Title: VIN3-like protein 2 (VIL2), Arabidopsis thaliana

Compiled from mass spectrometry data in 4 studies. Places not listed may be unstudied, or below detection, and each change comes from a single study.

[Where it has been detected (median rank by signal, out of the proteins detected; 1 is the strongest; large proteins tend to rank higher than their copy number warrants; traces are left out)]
* seedling [#3500 of 5800 (1 study)]

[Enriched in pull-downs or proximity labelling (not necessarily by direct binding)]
* CLF-GFP pull-down vs wild-type control without GFP, in anti-GFP pull-downs from whole inflorescences of Arabidopsis thaliana: quantified only in CLF-GFP (n=3)
* SWN-GFP pull-down vs wild-type control without GFP, in anti-GFP pull-downs from whole inflorescences of Arabidopsis thaliana: quantified only in SWN-GFP (n=3)
* histone H2B-TurboID pull-down vs nuclear TurboID-YFP control, in biotin-labelled streptavidin pull-downs from transgenic Arabidopsis thaliana seedlings expressing nuclear TurboID-YFP: 4.1× (n=3)
* CHR4 pull-down vs YFP alone, in GFP-trap pull-downs from nuclei of Arabidopsis thaliana shoot tissue: 3.8× (n=3)